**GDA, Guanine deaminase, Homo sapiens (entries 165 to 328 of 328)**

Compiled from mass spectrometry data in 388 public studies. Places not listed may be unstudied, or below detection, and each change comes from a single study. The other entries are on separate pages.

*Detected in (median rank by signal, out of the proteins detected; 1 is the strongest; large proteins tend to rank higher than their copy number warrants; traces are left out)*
K029A cells [#2700 of 6300 (1 study)]
U-87 MG cells [#1700 of 2500 (1 study)]
VL-17A cells [#2700 of 6100 (1 study)]
Huh7 cells [#2900 of 7400 (7 studies, 500 to 4400)]
placenta [#1700 of 2500 (1 study)]
HCT-15 cells [#2600 of 5900 (2 studies, 2400 to 2900)]
colorectal adenoma [#2500 of 5200 (2 studies, 2200 to 2800)]
bronchial epithelial cells [#2100 of 3700 (1 study)]
placenta barrier model [#2900 of 7000 (1 study)]
Caki-2 cells [#2000 of 3300 (1 study)]
KM12 cells [#2300 of 4300 (1 study)]
pancreatic duct-like organoids [#2500 of 5000 (2 studies, 2100 to 3000)]
colon organoids [#2600 of 5400 (2 studies, 1200 to 4100)]
SF188 cells [#1900 of 2800 (1 study)]
SQ20B cells [#2000 of 3200 (1 study)]
pancreatic ductal adenocarcinoma xenograft (Homo sapiens with Mus musculus) [#1900 of 2800 (1 study)]
LS174T cells [#2800 of 6000 (1 study)]
OE33 cells [#2500 of 4600 (2 studies, 1400 to 3500)]
skin [#2300 of 3400 (3 studies, 430 to 3500)]
olfactory mucosa [#2300 of 3300 (1 study)]
A1847 cells [#2700 of 4400 (1 study)]
BxPC-3 cells [#2400 of 3400 (2 studies, 2300 to 2400)]
exocrine pancreas parenchyma [#3100 of 5900 (1 study)]
cancer cell lines [#3300 of 6600 (1 study)]
colorectal tumor [#2900 of 5100 (4 studies, 2100 to 4200)]
KM12C cells [#3400 of 6800 (1 study)]
HPNE cells [#3000 of 4900 (1 study)]
SW620 cells [#3700 of 7300 (2 studies, 3200 to 4200)]
HCC1937 cells [#2800 of 4100 (1 study)]
transplanted colon organoids [#3100 of 4700 (1 study)]
skin organoid epidermis [#3800 of 7100 (1 study)]
KYSE-270 cells [#4100 of 8300 (1 study)]
Huh7 xenograft tumor (Homo sapiens with Mus musculus) [#3100 of 4400 (1 study)]
DAOY cells [#3900 of 7000 (1 study)]
Huh7 cells (Homo sapiens with SARS coronavirus) [#3800 of 6500 (1 study)]
HaCaT cells [#4600 of 9000 (2 studies, 4000 to 5100)]
A549 cells [#4300 of 7500 (9 studies, middle half 2800 to 4600)]
colon goblet cells [#4100 of 6800 (1 study)]
OECM-1 cells [#4100 of 6700 (1 study)]
A549-ACE2 cells (Homo sapiens with Severe acute respiratory syndrome coronavirus 2) [#4200 of 6300 (1 study)]
A549 cells (Homo sapiens with Influenza A virus) [#5000 of 8800 (2 studies, 4600 to 5400)]
MDA-MB-231 cells [#4600 of 7200 (2 studies, 2800 to 6400)]
cultured cancer cells [#5000 of 8300 (1 study)]
T-REx-293 cells [#5400 of 8900 (1 study)]
head and neck squamous cell carcinoma tumor [#5900 of 9200 (1 study)]
HEK293 cells [#6300 of 10000 (2 studies, 5300 to 7300)]
1321N1 cells [#6600 of 11000 (1 study)]

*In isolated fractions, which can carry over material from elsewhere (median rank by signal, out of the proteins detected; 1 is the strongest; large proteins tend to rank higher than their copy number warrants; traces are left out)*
LS1034 cells, culture medium [#120 of 5700 (1 study)]
hippocampus, lysis buffer extract [#140 of 4300 (1 study)]
middle frontal gyrus, membranes [#110 of 1700 (1 study)]
frontal cortex, aggregate-depleted supernatant [#120 of 1500 (1 study)]
Brodmann area 39 cortex, sarkosyl-insoluble fraction [#110 of 1200 (1 study)]
brain, extracellular vesicles [#170 of 2400 (2 studies, 150 to 190)]
cingulate gyrus, sarkosyl-insoluble fraction [#120 of 1100 (1 study)]
prefrontal cortex, large extracellular vesicles [#120 of 1100 (1 study)]
angular gyrus, Sarkosyl-soluble fraction [#240 of 4000 (1 study)]
hippocampus, RIPA buffer extract [#250 of 4200 (1 study)]
frontal cortex, high-speed pellet [#140 of 1100 (1 study)]
white matter, extracellular vesicles [#270 of 3500 (1 study)]
SW480 cells, culture medium [#330 of 5100 (1 study)]
MHCC97L cells, culture medium [#160 of 1100 (1 study)]
colorectal cancer cell lines, culture medium [#320 of 4100 (1 study)]
HCT116 cells, cytoplasm [#280 of 2700 (1 study)]
pancreatic cancer cell lines, culture medium [#360 of 4100 (1 study)]
retina, lysis buffer extract [#410 of 4400 (1 study)]
cerebral cortex, synaptoneurosomes [#460 of 5400 (1 study)]
SUIT-2 cells, culture medium [#320 of 1900 (1 study)]
brain, total lysate [#250 of 1100 (1 study)]
angular gyrus, sarkosyl-insoluble fraction [#660 of 7500 (1 study)]
pancreatic ductal adenocarcinoma cells, secretome [#430 of 3100 (1 study)]
brain, sarkosyl-insoluble fraction [#420 of 2500 (1 study)]
LoVo cells, culture medium [#390 of 2100 (1 study)]
HT-29 cells, culture medium [#390 of 2200 (1 study)]
cancer-associated fibroblasts, culture medium [#600 of 4100 (1 study)]
bronchial epithelial cells, mucus [#590 of 4000 (1 study)]
HCT116 cells, culture medium [#540 of 2400 (2 studies, 490 to 600)]
lung cancer cell lines, culture medium [#730 of 4100 (1 study)]
COLO 205 cells, culture medium [#570 of 2200 (1 study)]
retina, RIPA buffer extract [#980 of 4600 (1 study)]
nasal epithelial cells, mucus [#1000 of 4000 (1 study)]
spinal cord, synaptoneurosomes [#1400 of 5500 (1 study)]

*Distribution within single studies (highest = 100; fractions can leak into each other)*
large intestine cancer cell lines 100, pancreas cancer cell lines 61, thyroid cancer cells 49, ovary cancer cell lines 43, down to pleura cancer cell lines 12
SUM149PT cells 100, HCC1143 cells 29, BT-20 cells 16, CAL-51 cells 13, down to T47D cells 8
HCC1599 cells 100, MDA-MB-468 cells 39, HCC1937 cells 17, MDA-MB-453 cells 14, down to BT-549 cells 11
hepatocytes 100
HT-29 cells 100, induced pluripotent stem cells 6, RKO cells 5
SU.86.86 cells 100, KYSE-270 cells 6
HCT116 cells 100, HEK293T cells 5, RPE1 cells 4, U2OS cells 3
HuH-1 cells 100, Hep3B cells 24, Huh7 cells 22, PLC/PRF/5 cells 15, down to HLE cells 1
A431 cells 100
HPAC cells 100, AsPC-1 cells 62, SW1990 cells 49, Panc 10.05 cells 34, down to PANC-1 cells 1
HuH-1 cells 100, Hep3B cells 23, Huh7 cells 22, PLC/PRF/5 cells 15, down to HLE cells 1
OVSAHO cells 100, NIH:OVCAR-3 cells 61, IGROV1 cells 61, SK-OV-3 cells 53, down to CaOV3 cells 8

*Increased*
BRAF-inhibitor-resistant human A375R melanoma cells selected with PLX4032 vs human A375 melanoma cells | BRAF-inhibitor-resistant A375R vs parental A375, both DMSO-treated | 1.7x (n=4)
primary B cells isolated from human peripheral blood and cultured | EBV infection (14 days) vs uninfected | 4.6x (n=3)
primary B cells isolated from human peripheral blood and cultured | EBV infection (28 days) vs uninfected | 6.7x (n=3)
primary normal human bronchial epithelial cells (NHBE) grown in culture | DZNep vs vehicle, mock-infected | 2.1x (n=6)
primary normal human bronchial epithelial cells (NHBE) grown in culture | DZNep vs vehicle, SARS-CoV infected | 2.3x (n=6)
primary normal human bronchial epithelial cells (NHBE) grown in culture | DZNep vs vehicle, SARS-CoV-2 infected | 1.9x (n=6)
human Calu-3 cells | SARS-CoV-2 infection (24 h) vs mock | 1.7x (n=3)
10-week cortical organoids differentiated from human induced pluripotent stem cells vs human induced pluripotent stem cells (UCLiOO017-A-1 line) | cortical organoids (IDMA medium) vs undifferentiated iPSCs | quantified only in IDMA organoid (n=3)
10-week cortical organoids differentiated from human induced pluripotent stem cells vs human induced pluripotent stem cells (UCLiOO017-A-1 line) | cortical organoids (BrainPhys medium) vs undifferentiated iPSCs | quantified only in BrainPhys organoid (n=3)
microdissected parenchymal regions of pancreas from pancreatic ductal adenocarcinoma patients | neoplastic parenchyma vs histologically healthy acinar parenchyma | 4.2x (n=9)
human HCT116 cells with auxin-inducible degron-tagged UPF1 | auxin-induced UPF1 depletion (24 h) vs DMSO | 1.8x (n=4)
differentiated human HepaRG liver cells | 10 µM tebufenpyrad vs DMSO, 24 h | 15x (n=3)
3D spheroids of primary human hepatocytes | serum-free substitute vs fetal bovine serum at seeding, 2 weeks culture | 1.9x (n=4)
human HepG2 cells | PRMT6 knockout vs none, both in JMJD5 knockout cells | 1.5x (n=3)
human HT29 colorectal cancer cells | PHD2 and GSTP1 double knockout vs control | 1.6x (n=3)
human Huh7.5 hepatoma cells transduced with lentivirus | dengue virus 2 infection vs mock, in empty-vector control cells | 2.4x (n=5)
human induced pluripotent stem cells 201B7 vs human dermal fibroblasts HDF1388 in culture | iPSC 201B7 vs parental dermal fibroblasts | quantified only in iPSC (n=3)
laser-microdissected inner epidermis (excluding stratum corneum) of human skin biopsies | lesional vs non-lesional skin of psoriasis patients | 1.9x (n=8)
human jejunal enteroids derived from adult stem cells | basal-out suspension culture vs Matrigel culture, both in differentiation medium for 6 days | 1.9x (n=4)
human jejunal enteroids derived from adult stem cells | apical-out suspension culture vs Matrigel culture, both in differentiation medium for 6 days | 3.1x (n=4)
human K029A melanoma cells | chronic BRAF-inhibitor resistant vs parental, both DMSO-treated | 14x (n=3)
early-stage non-small cell lung cancer tumours | squamous cell carcinoma vs adenocarcinoma | 1.8x (n=32)
FACS-sorted green-labelled human M1B26 cells (transformed MCF10A derivative) vs FACS-sorted red-labelled human MCF10A breast epithelial cells | transformed M1B26 cells vs MCF10A cells | 2.7x (n=5)
FACS-sorted red-labelled human MCF10A breast epithelial cells | coculture with M1B26 cells (bulk red cells) vs MCF10A cells alone | 1.5x (n=5)
human MDA-MB-231 triple-negative breast cancer cells | cisplatin-resistant vs cisplatin-sensitive | 6.9x (n=3)
human MDA-MB-231 triple-negative breast cancer cells | cisplatin-resistant vs cisplatin-sensitive | 5.2x (n=3)
human N/TERT keratinocytes grown on fibronectin-coated dishes for 96 h | HPV8 E7 expression vs empty vector | 2.8x (n=6)
human OE33 oesophageal adenocarcinoma cells | radioresistant OE33R vs parental radiosensitive OE33P | 3.1x (n=4)
human PANC-1 pancreatic cancer cells | RMC-7977 (24 h) vs DMSO | 1.6x (n=3)
human PANC-1 pancreatic cancer cells | RMC-7977 (168 h) vs DMSO | 5.4x (n=3)
pancreatic cells differentiated in vitro from human embryonic stem cell line HUES8 | day 59 duct-like organoids vs day 13 pancreatic progenitors | 4.6x (n=3)
human PaTu-8902 pancreatic cancer cells | 500 nM brequinar (7 days) vs DMSO | 1.5x (n=3)
human PaTu-8902 pancreatic cancer cells | 5 uM brequinar (7 days) vs DMSO | 2.6x (n=3)
skin tape strips from adults with moderate-to-severe atopic dermatitis, abrocitinib arm | abrocitinib 4 weeks vs before treatment, lesional skin | 2x (n=11)
human SW1222 colorectal cancer cells | acidic pH 6.4 vs pH 7.4, both in hypoxia | 1.6x (n=3)
intact dorsal forebrain-enriched telencephalic organoids grown from human H9 embryonic stem cells | day 90 vs day 60 | 3.1x (n=3)
post-mortem middle temporal lobe grey matter from human donors | early-onset Alzheimer's disease vs age-matched cognitively unimpaired younger controls | 1.8x (n=11)

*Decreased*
human 22Rv1 prostate cancer cells vs human RWPE-1 benign prostate epithelial cells | 22Rv1 prostate cancer cells vs benign RWPE-1 cells, both in MEM | quantified only in RWPE-1 MEM (n=3)
human A1847 ovarian cancer cells | dBET6-resistant vs parental | 1.9x (n=4)
human A1847 ovarian cancer cells | thalidomide-degrader-resistant vs parental | 1.9x (n=4)
albumin-depleted amniotic fluid from pregnant women | about 31-33 weeks vs about 20 weeks of gestation | 2.7x (n=7)
extracellular vesicles isolated from human amniotic fluid | term vs second trimester gestation | 4.6x (n=6)
laser-microdissected epithelial cells from human fallopian tube lesions and high-grade serous carcinoma | invasive carcinoma vs FOXJ1-negative epithelium | 5x (n=6)
human HCCLM3 hepatocellular carcinoma cells | TGFB1 (10 ng/mL, 48 h) vs untreated | 2x (n=3)
human Huh7 hepatoma cells | MERS-CoV infection (24 h) vs mock | 1.4x (n=3)
ileal biopsies from patients with Crohn's disease | ulcer edge vs paired non-involved tissue | 2.6x (n=8)
human JMSU1 bladder cancer cells | erdafitinib-resistant vs parental | 5.6x (n=3)
liver tissue from patients with hepatocellular carcinoma | hepatocellular carcinoma tumor vs adjacent non-tumor tissue | 4.9x (n=124)
formalin-fixed paraffin-embedded liver tissue from patients with hepatocellular carcinoma | lymphocyte-rich hepatocellular carcinoma vs adjacent normal tissue | 2.2x (n=13)
immune cell-depleted cell pellets (tumor, hepatocyte and stromal cells) from liver tissue of patients with hepatocellular carcinoma | hepatocellular carcinoma tumor vs adjacent non-tumorous liver | 6.7x (n=29)
human LNCaP prostate cancer cells vs human RWPE-1 benign prostate epithelial cells | LNCaP prostate cancer cells vs benign RWPE-1 cells, both in MEM | quantified only in RWPE-1 MEM (n=3)
human PC3 prostate cancer cells vs human RWPE-1 benign prostate epithelial cells | PC3 prostate cancer cells vs benign RWPE-1 cells, both in MEM | quantified only in RWPE-1 MEM (n=3)
human UM-Chor1 chordoma cells expressing Cas9 | TBXT-inhibiting DARPin D4 vs control DARPin E3_5, both with non-targeting sgRNA | 3.6x (n=3)
human UM-Chor1 chordoma cells expressing Cas9 | TBXT-inhibiting DARPin D4 vs control DARPin E3_5, both with IGFBP3 knockout | 2.9x (n=3)

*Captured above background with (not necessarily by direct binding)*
human cerebrospinal fluid peptides in the flow-through of mixed-mode anion exchange glycopeptide enrichment | nanoparticle set B enrichment vs no nanoparticles | 4.2x (n=2)

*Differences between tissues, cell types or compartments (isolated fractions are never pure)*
Homo sapiens A549 cells | late vs early endosomes, infected without amphotericin B | 2.5x higher (n=3)
extracellular vesicles isolated by density gradient from postmortem brain tissue of individuals with Alzheimer's disease | density fraction 4 (endo-lysosomal-enriched EVs) vs fraction 1 (plasma membrane-enriched EVs) | 2.3x lower (n=8)
extracellular vesicles isolated by density gradient from postmortem brain tissue of individuals with Alzheimer's disease | density fraction 7 (mitochondria-enriched EVs) vs fraction 4 (endo-lysosomal-enriched EVs) | 1.8x lower (n=8)
extracellular vesicles isolated by density gradient from postmortem brain tissue of individuals with Alzheimer's disease | density fraction 8 vs fraction 1 | 2.8x lower (n=5)
cortical brain tissue of healthy adult humans | isolated cerebral vessels vs bulk cortical tissue | 15x lower (n=4)
conditioned medium of human DiFi colorectal cancer cells | exomeres vs extracellular vesicle pellet, 2D culture | 13x higher (n=3)
conditioned medium of human DiFi colorectal cancer cells | supermeres vs extracellular vesicle pellet, 2D culture | 19x higher (n=3)
conditioned medium of human DiFi colorectal cancer cells | exomeres vs extracellular vesicle pellet, 3D culture | 5.3x higher (n=3)
conditioned medium of human DiFi colorectal cancer cells | supermeres vs extracellular vesicle pellet, 3D culture | 5.9x higher (n=3)
laser-microdissected epithelial cells from human fallopian tube lesions and high-grade serous carcinoma | FOXJ1-positive vs FOXJ1-negative epithelium | 1.7x lower (n=25)
Homo sapiens | HCT116 vs HCT15 cells, both with BSA vehicle | 2.5x higher (n=6)
Homo sapiens | HT-29 cells vs iPSCs | 15x higher (n=3)
Homo sapiens | liver sinusoidal endothelial cells vs hepatocytes | quantified only in Hepatocytes (n=3)
Homo sapiens | islets vs exocrine tissue, non-pregnant | 4.5x higher (n=6)
Homo sapiens | stroma vs tumor epithelium | 4.1x lower (n=15)
Homo sapiens prefrontal cortex | large EVs vs small EVs, both from non-demented controls | 3.5x higher (n=3, technical repeats)